# Proteome of primary adult mouse cortical astrocytes exposed to urban nanoscale particulate matter (PM0.2) versus vehicle

Astrocytes were cultured from the cortex of adult female C57BL/6J mice, with microglia removed by CD11b magnetic depletion. They were exposed for 24 hours to 50 µg/ml of particles smaller than 0.2 µm collected from urban air in Nanjing, China, or to the DMSO-in-water vehicle. Cultures from each mouse were split between the two conditions. Such particles carry polycyclic aromatic hydrocarbons, which activate the aryl hydrocarbon receptor (AhR) and its cytochrome P450 targets, and they also cause oxidative stress that switches on the Nrf2 antioxidant program.

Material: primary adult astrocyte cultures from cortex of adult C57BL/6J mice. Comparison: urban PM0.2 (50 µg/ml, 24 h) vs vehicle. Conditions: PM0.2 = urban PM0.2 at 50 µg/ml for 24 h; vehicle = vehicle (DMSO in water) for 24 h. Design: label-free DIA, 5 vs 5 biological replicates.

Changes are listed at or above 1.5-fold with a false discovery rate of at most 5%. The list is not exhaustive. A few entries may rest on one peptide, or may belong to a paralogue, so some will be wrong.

Of 7137 proteins tested, 7 were higher and none lower in “PM0.2” than in “vehicle”.

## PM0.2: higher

| symbol | name | fold change |
| --- | --- | --- |
| Cyp1b1 | Cytochrome P450 1B1 | 5× |
| Aldh3a1 | Aldehyde dehydrogenase, dimeric NADP-preferring | 3.4× |
| Smpd1 | Sphingomyelin phosphodiesterase | 2.7× |
| Hmox1 | Heme oxygenase 1 | 2.5× |
| Srxn1 | Sulfiredoxin-1 | 2.1× |
| Nqo1 | NAD(P)H dehydrogenase [quinone] 1 | 1.9× |
| Txnrd1 | Thioredoxin reductase 1, cytoplasmic | 1.7× |

Most of the proteins that rise fall into two familiar programs. Cyp1b1 and Aldh3a1 are classic AhR-inducible xenobiotic-metabolism enzymes. Heme oxygenase 1, sulfiredoxin-1, NQO1 and thioredoxin reductase 1 are canonical Nrf2 targets of the antioxidant response.